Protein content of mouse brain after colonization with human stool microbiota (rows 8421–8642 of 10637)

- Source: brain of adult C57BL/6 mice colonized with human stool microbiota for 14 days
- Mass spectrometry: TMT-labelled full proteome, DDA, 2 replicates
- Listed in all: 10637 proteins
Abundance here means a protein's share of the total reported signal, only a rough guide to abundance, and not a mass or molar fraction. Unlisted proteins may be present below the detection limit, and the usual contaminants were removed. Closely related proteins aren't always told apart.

| rank | gene | name | share (ppm) |
| --- | --- | --- | --- |
| 8421 | Panx1 | Pannexin-1 | 3.1 |
| 8422 | Taf11 | Transcription initiation factor TFIID subunit 11 | 3.1 |
| 8423 | Atp23 | Mitochondrial inner membrane protease ATP23 homolog | 3.1 |
| 8424 | Mcts2 | Malignant T-cell-amplified sequence 2 | 3.1 |
| 8425 | Meis2 | Homeobox protein Meis2 | 3.1 |
| 8426 | St3gal4 | CMP-N-acetylneuraminate-beta-galactosamide-alpha-2,3-sialyltransferase 4 | 3.1 |
| 8427 | Syt9 | Synaptotagmin-9 | 3.1 |
| 8428 | Apol8 | Apolipoprotein L 8 | 3.1 |
| 8429 | Zscan18 | Zinc finger and SCAN domain-containing 18 | 3.1 |
| 8430 | Gimap9 | GTPase IMAP family member 9 | 3.1 |
| 8431 | Tmem132d | Transmembrane protein 132D | 3.1 |
| 8432 | Foxo1 | Forkhead box protein O1 | 3.1 |
| 8433 | Tmco3 | Transmembrane and coiled-coil domain-containing protein 3 | 3.1 |
| 8434 | Znf106 | Zinc finger protein 106 | 3.1 |
| 8435 | Gabpb2 | GA-binding protein subunit beta-2 | 3.1 |
| 8436 | Med8 | Mediator of RNA polymerase II transcription subunit 8 | 3.1 |
| 8437 | Cables1 | CDK5 and ABL1 enzyme substrate 1 | 3.1 |
| 8438 | Isg20l2 | Interferon-stimulated 20 kDa exonuclease-like 2 | 3.1 |
| 8439 | Lin54 | Protein lin-54 homolog | 3.1 |
| 8440 | Xpnpep2 | Xaa-Pro aminopeptidase 2 | 3.1 |
| 8441 | Aebp1 | Adipocyte enhancer-binding protein 1 | 3.1 |
| 8442 | Itm2a | Integral membrane protein 2A | 3.1 |
| 8443 | Gtpbp2 | GTP-binding protein 2 | 3.1 |
| 8444 | Ptrh1 | Probable peptidyl-tRNA hydrolase | 3.1 |
| 8445 | Piga | Phosphatidylinositol N-acetylglucosaminyltransferase subunit A | 3.1 |
| 8446 | Kdm1b | Lysine-specific histone demethylase 1B | 3.1 |
| 8447 | Hdac8 | Histone deacetylase 8 | 3 |
| 8448 | Sorcs1 | VPS10 domain-containing receptor SorCS1 | 3 |
| 8449 | Sox21 | Transcription factor SOX-21 | 3 |
| 8450 | Kdm2b | Lysine-specific demethylase 2B | 3 |
| 8451 | Kat2a | Histone acetyltransferase KAT2A | 3 |
| 8452 | Naa20 | N-alpha-acetyltransferase 20 | 3 |
| 8453 | Espn | Espin | 3 |
| 8454 | Trim7 | E3 ubiquitin-protein ligase TRIM7 | 3 |
| 8455 | Dmac2 | Distal membrane-arm assembly complex protein 2 | 3 |
| 8456 | Polr1h | DNA-directed RNA polymerase I subunit RPA12 | 3 |
| 8457 | Cry1 | Cryptochrome-1 | 3 |
| 8458 | Zfc3h1 | Zinc finger, C3H1-type-containing | 3 |
| 8459 | Pcdhga10 | Protocadherin gamma A10 | 3 |
| 8460 | Lamc3 | Laminin subunit gamma-3 | 3 |
| 8461 | Creg2 | Protein CREG2 | 3 |
| 8462 | Mitd1 | MIT domain-containing protein 1 | 3 |
| 8463 | Q9CWB7 | Glutaredoxin-like protein C5orf63 homolog | 3 |
| 8464 | Ankrd11 | Ankyrin repeat domain-containing protein 11 | 3 |
| 8465 | Uty | Histone demethylase UTY | 3 |
| 8466 | Tbc1d14 | TBC1 domain family member 14 | 3 |
| 8467 | Chchd1 | Small ribosomal subunit protein mS37 | 3 |
| 8468 | Wnk4 | Serine/threonine-protein kinase WNK4 | 3 |
| 8469 | Fgfr1 | Fibroblast growth factor receptor 1 | 3 |
| 8470 | Slc1a5 | Neutral amino acid transporter B(0) | 3 |
| 8471 | Dnajb9 | DnaJ homolog subfamily B member 9 | 3 |
| 8472 | Dpt | Dermatopontin | 3 |
| 8473 | Nr1h4 | Bile acid receptor | 3 |
| 8474 | Ttf1 | Transcription termination factor 1 | 3 |
| 8475 | Hira | Protein HIRA | 3 |
| 8476 | Eeig2 | EEIG family member 2 | 3 |
| 8477 | Cdcp1 | CUB domain-containing protein 1 | 3 |
| 8478 | Manea | Glycoprotein endo-alpha-1,2-mannosidase | 3 |
| 8479 | Pard6a | Partitioning defective 6 homolog alpha | 2.9 |
| 8480 | Daxx | Death domain-associated protein 6 | 2.9 |
| 8481 | Slf1 | SMC5-SMC6 complex localization factor protein 1 | 2.9 |
| 8482 | Snrnp27 | U4/U6.U5 small nuclear ribonucleoprotein 27 kDa protein | 2.9 |
| 8483 | Cdan1 | Codanin-1 | 2.9 |
| 8484 | Camk1g | Calcium/calmodulin-dependent protein kinase type 1G | 2.9 |
| 8485 | Dynlt3 | Dynein light chain Tctex-type 3 | 2.9 |
| 8486 | Rnf146 | E3 ubiquitin-protein ligase RNF146 | 2.9 |
| 8487 | Pop7 | Ribonuclease P protein subunit p20 | 2.9 |
| 8488 | Rnf169 | E3 ubiquitin-protein ligase RNF169 | 2.9 |
| 8489 | Gulp1 | PTB domain-containing engulfment adapter protein 1 | 2.9 |
| 8490 | N4bp2l1 | NEDD4-binding protein 2-like 1 | 2.9 |
| 8491 | Med27 | Mediator of RNA polymerase II transcription subunit 27 | 2.9 |
| 8492 | Exosc3 | Exosome complex component RRP40 | 2.9 |
| 8493 | Ints14 | Integrator complex subunit 14 | 2.9 |
| 8494 | Q9D7E4 | UPF0449 protein C19orf25 homolog | 2.9 |
| 8495 | Unc119 | Protein unc-119 homolog A | 2.9 |
| 8496 | Cep85 | Centrosomal protein of 85 kDa | 2.9 |
| 8497 | Syde1 | Rho GTPase-activating protein SYDE1 | 2.9 |
| 8498 | Atf6 | Cyclic AMP-dependent transcription factor ATF-6 alpha | 2.9 |
| 8499 | Abcg5 | ATP-binding cassette sub-family G member 5 | 2.9 |
| 8500 | Erich5 | Glutamate-rich protein 5 | 2.9 |
| 8501 | Slc25a31 | ADP/ATP translocase 4 | 2.9 |
| 8502 | Plod2 | Procollagen-lysine,2-oxoglutarate 5-dioxygenase 2 | 2.9 |
| 8503 | Slc29a3 | Equilibrative nucleoside transporter 3 | 2.9 |
| 8504 | Mdh1b | Putative malate dehydrogenase 1B | 2.9 |
| 8505 | Ppp1r13l | RelA-associated inhibitor | 2.9 |
| 8506 | She | SH2 domain-containing adapter protein E | 2.9 |
| 8507 | Zmat4 | Zinc finger matrin-type protein 4 | 2.9 |
| 8508 | Atp8b1 | Phospholipid-transporting ATPase IC | 2.9 |
| 8509 | AI182371 | Expressed sequence AI182371 | 2.9 |
| 8510 | Atg4b | Cysteine protease ATG4B | 2.9 |
| 8511 | Dhx33 | ATP-dependent RNA helicase DHX33 | 2.9 |
| 8512 | Sdr42e1 | Short-chain dehydrogenase/reductase family 42E member 1 | 2.9 |
| 8513 | Dus2 | tRNA-dihydrouridine(20) synthase [NAD(P)+]-like | 2.9 |
| 8514 | Chmp4c | Charged multivesicular body protein 4c | 2.9 |
| 8515 | Rnd2 | Rho-related GTP-binding protein RhoN | 2.9 |
| 8516 | Lyve1 | Lymphatic vessel endothelial hyaluronic acid receptor 1 | 2.9 |
| 8517 | Tm6sf2 | Transmembrane 6 superfamily member 2 | 2.9 |
| 8518 | F12 | Coagulation factor XII | 2.9 |
| 8519 | Antxr2 | Anthrax toxin receptor 2 | 2.9 |
| 8520 | Nphp4 | Nephrocystin-4 | 2.9 |
| 8521 | Ube2j2 | Ubiquitin-conjugating enzyme E2 J2 | 2.9 |
| 8522 | Mrps18c | Small ribosomal subunit protein bS18m | 2.9 |
| 8523 | Cyp2c66 | Cytochrome P450 2C66 | 2.9 |
| 8524 | Pigl | N-acetylglucosaminyl-phosphatidylinositol de-N-acetylase | 2.9 |
| 8525 | Tbc1d16 | TBC1 domain family, member 16 | 2.9 |
| 8526 | Tbxa2r | Thromboxane A2 receptor | 2.9 |
| 8527 | Golm1 | Golgi membrane protein 1 | 2.9 |
| 8528 | Noc4l | Nucleolar complex protein 4 homolog | 2.9 |
| 8529 | Gemin6 | Gem-associated protein 6 | 2.9 |
| 8530 | Rubcn | Run domain Beclin-1-interacting and cysteine-rich domain-containing protein | 2.9 |
| 8531 | Znf185 | Zinc finger protein 185 | 2.9 |
| 8532 | Ifnar2 | Interferon alpha/beta receptor 2 | 2.9 |
| 8533 | B3GNT2 | N-acetyllactosaminide beta-1,3-N-acetylglucosaminyltransferase 2 | 2.9 |
| 8534 | Odc1 | Ornithine decarboxylase | 2.9 |
| 8535 | Crebrf | CREB3 regulatory factor | 2.9 |
| 8536 | Slc25a26 | Mitochondrial S-adenosylmethionine carrier protein | 2.9 |
| 8537 | Gm55978 | Small integral membrane protein 39 | 2.8 |
| 8538 | Ankrd50 | Ankyrin repeat domain 50 | 2.8 |
| 8539 | Selenok | Selenoprotein K | 2.8 |
| 8540 | Hgfac | Hepatocyte growth factor activator serine protease | 2.8 |
| 8541 | Mtmr11 | Myotubularin-related protein 11 | 2.8 |
| 8542 | Fbh1 | F-box DNA helicase 1 | 2.8 |
| 8543 | Dtx3 | Probable E3 ubiquitin-protein ligase DTX3 | 2.8 |
| 8544 | Mgat5 | Alpha-1,6-mannosylglycoprotein 6-beta-N-acetylglucosaminyltransferase A | 2.8 |
| 8545 | Leng8 | Leukocyte receptor cluster member 8 homolog | 2.8 |
| 8546 | Pnoc | Prepronociceptin | 2.8 |
| 8547 | Ciao2a | Cytosolic iron-sulfur assembly component 2A | 2.8 |
| 8548 | Klk4 | Kallikrein-4 | 2.8 |
| 8549 | Cckar | Cholecystokinin receptor type A | 2.8 |
| 8550 | Zfp729a | Zinc finger protein 729a | 2.8 |
| 8551 | Uqcc5 | Ubiquinol-cytochrome c reductase complex assembly factor 5 | 2.8 |
| 8552 | Ccdc134 | Coiled-coil domain-containing protein 134 | 2.8 |
| 8553 | Cpa3 | Mast cell carboxypeptidase A | 2.8 |
| 8554 | Amotl2 | Angiomotin-like protein 2 | 2.8 |
| 8555 | Ripk3 | Receptor-interacting serine/threonine-protein kinase 3 | 2.8 |
| 8556 | Ccser2 | Serine-rich coiled-coil domain-containing protein 2 | 2.8 |
| 8557 | Efhd1 | EF-hand domain-containing protein D1 | 2.8 |
| 8558 | Ifngr1 | Interferon gamma receptor 1 | 2.8 |
| 8559 | Ubn2 | Ubinuclein-2 | 2.8 |
| 8560 | Psmb9 | Proteasome subunit beta type-9 | 2.8 |
| 8561 | Nme6 | Nucleoside diphosphate kinase 6 | 2.8 |
| 8562 | Fastkd1 | FAST kinase domain-containing protein 1, mitochondrial | 2.8 |
| 8563 | rp9 | Retinitis pigmentosa 9 protein homolog | 2.8 |
| 8564 | Rnpc3 | RNA-binding region-containing protein 3 | 2.8 |
| 8565 | Tspyl1 | Testis-specific Y-encoded-like protein 1 | 2.8 |
| 8566 | Rab38 | Ras-related protein Rab-38 | 2.8 |
| 8567 | Fuom | Fucose mutarotase | 2.8 |
| 8568 | Hif1an | Hypoxia-inducible factor 1-alpha inhibitor | 2.8 |
| 8569 | Slc6a2 | Sodium-dependent noradrenaline transporter | 2.8 |
| 8570 | B3galt5 | Beta-1,3-galactosyltransferase 5 | 2.8 |
| 8571 | Clic3 | Chloride intracellular channel protein 3 | 2.8 |
| 8572 | Q149G0 | UPF0561 protein C2orf68 homolog | 2.8 |
| 8573 | Rhou | Rho-related GTP-binding protein RhoU | 2.8 |
| 8574 | Tle4 | Transducin-like enhancer protein 4 | 2.8 |
| 8575 | Dpagt1 | UDP-N-acetylglucosamine--dolichyl-phosphate N-acetylglucosaminephosphotransferase | 2.8 |
| 8576 | Cetn4 | Centrin-4 | 2.8 |
| 8577 | Rps19bp1 | Active regulator of SIRT1 | 2.8 |
| 8578 | Trmt44 | Probable tRNA (uracil-O(2)-)-methyltransferase | 2.8 |
| 8579 | Ric3 | Protein RIC-3 | 2.8 |
| 8580 | Trim35 | E3 ubiquitin-protein ligase TRIM35 | 2.8 |
| 8581 | Adgra3 | Adhesion G protein-coupled receptor A3 | 2.8 |
| 8582 | Igfbp6 | Insulin-like growth factor-binding protein 6 | 2.8 |
| 8583 | Cacng4 | Voltage-dependent calcium channel gamma-4 subunit | 2.8 |
| 8584 | Mmachc | Cyanocobalamin reductase / alkylcobalamin dealkylase | 2.8 |
| 8585 | Colec11 | Collectin-11 | 2.8 |
| 8586 | Sdc1 | Syndecan-1 | 2.8 |
| 8587 | Inip | SOSS complex subunit C | 2.8 |
| 8588 | Kcnj12 | ATP-sensitive inward rectifier potassium channel 12 | 2.8 |
| 8589 | Nalcn | Sodium leak channel NALCN | 2.8 |
| 8590 | Cd302 | CD302 antigen | 2.8 |
| 8591 | Rragd | Ras-related GTP-binding protein D | 2.8 |
| 8592 | Amotl1 | Angiomotin-like protein 1 | 2.8 |
| 8593 | Gxylt1 | Glucoside xylosyltransferase 1 | 2.8 |
| 8594 | Cinp | Cyclin-dependent kinase 2-interacting protein | 2.8 |
| 8595 | Trim11 | E3 ubiquitin-protein ligase TRIM11 | 2.8 |
| 8596 | Zeb1 | Zinc finger E-box-binding homeobox 1 | 2.8 |
| 8597 | Dnase2 | Deoxyribonuclease-2-alpha | 2.8 |
| 8598 | Usp45 | Ubiquitin carboxyl-terminal hydrolase 45 | 2.8 |
| 8599 | Cln5 | Bis(monoacylglycero)phosphate synthase CLN5 | 2.8 |
| 8600 | Nhlrc1 | E3 ubiquitin-protein ligase NHLRC1 | 2.8 |
| 8601 | Vkorc1 | Vitamin K epoxide reductase complex subunit 1 | 2.8 |
| 8602 | Znrf2 | E3 ubiquitin-protein ligase ZNRF2 | 2.7 |
| 8603 | Jmjd7 | Bifunctional peptidase and (3S)-lysyl hydroxylase Jmjd7 | 2.7 |
| 8604 | Tmem254 | Transmembrane protein 254 | 2.7 |
| 8605 | Bud13 | BUD13 homolog | 2.7 |
| 8606 | Yipf1 | Protein YIPF1 | 2.7 |
| 8607 | Atg4c | Cysteine protease ATG4C | 2.7 |
| 8608 | Mrgbp | MRG/MORF4L-binding protein | 2.7 |
| 8609 | Alox15 | Polyunsaturated fatty acid lipoxygenase ALOX15 | 2.7 |
| 8610 | Cdk2 | Cyclin-dependent kinase 2 | 2.7 |
| 8611 | Nradd | Death domain-containing membrane protein NRADD | 2.7 |
| 8612 | Igkv6-15 | Immunoglobulin kappa variable 6-15 | 2.7 |
| 8613 | Oaf | Out at first protein homolog | 2.7 |
| 8614 | B3galt6 | Beta-1,3-galactosyltransferase 6 | 2.7 |
| 8615 | Slc35g2 | Solute carrier family 35 member G2 | 2.7 |
| 8616 | Klhl20 | Kelch-like protein 20 | 2.7 |
| 8617 | Znf574 | Zinc finger protein 574 | 2.7 |
| 8618 | Elf2 | ETS-related transcription factor Elf-2 | 2.7 |
| 8619 | Wdr89 | WD repeat-containing protein 89 | 2.7 |
| 8620 | Dclk3 | Serine/threonine-protein kinase DCLK3 | 2.7 |
| 8621 | Yipf4 | Protein YIPF4 | 2.7 |
| 8622 | Med13 | Mediator of RNA polymerase II transcription subunit 13 | 2.7 |
| 8623 | Slc39a9 | Zinc transporter ZIP9 | 2.7 |
| 8624 | Tmem175 | Endosomal/lysosomal proton channel TMEM175 | 2.7 |
| 8625 | Syt13 | Synaptotagmin-13 | 2.7 |
| 8626 | Sfrp1 | Secreted frizzled-related protein 1 | 2.7 |
| 8627 | Adipor1 | Adiponectin receptor protein 1 | 2.7 |
| 8628 | Cmklr1 | Chemerin-like receptor 1 | 2.7 |
| 8629 | Rpp38 | Ribonuclease P protein subunit p38 | 2.7 |
| 8630 | Rac2 | Ras-related C3 botulinum toxin substrate 2 | 2.7 |
| 8631 | Tradd | Tumor necrosis factor receptor type 1-associated DEATH domain protein | 2.7 |
| 8632 | Ppbp | Chemokine subfamily B Cys-X-Cys | 2.7 |
| 8633 | Herc3 | Hect domain and RLD 3 | 2.7 |
| 8634 | Atosa | Atos homolog protein A | 2.7 |
| 8635 | Mob3a | MOB kinase activator 3A | 2.7 |
| 8636 | Ilrun | Protein ILRUN | 2.7 |
| 8637 | Dqx1 | ATP-dependent RNA helicase homolog DQX1 | 2.7 |
| 8638 | Zfand5 | AN1-type zinc finger protein 5 | 2.7 |
| 8639 | Paxx | Protein PAXX | 2.7 |
| 8640 | Atp12a | Potassium-transporting ATPase alpha chain 2 | 2.7 |
| 8641 | Bud23 | 18S rRNA (guanine-N(7))-methyltransferase | 2.7 |
| 8642 | E2f4 | Transcription factor E2F4 | 2.7 |